**ZEAMMB73_Zm00001d051804 Glutamine synthetase in Zea mays**

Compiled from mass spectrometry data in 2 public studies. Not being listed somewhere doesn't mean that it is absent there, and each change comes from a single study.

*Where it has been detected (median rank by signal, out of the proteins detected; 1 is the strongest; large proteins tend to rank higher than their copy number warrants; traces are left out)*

* callus	rank 610 of 1400 (1 study)
* leaf	rank 780 of 1700 (1 study)

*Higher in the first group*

* callus induced in culture from immature zygotic embryos of maize Tuxpeño VS-535 vs immature zygotic embryos of maize Tuxpeño VS-535 | callus induced from immature embryo (one month) vs immature embryo | quantified only in Callus from immature (n=3)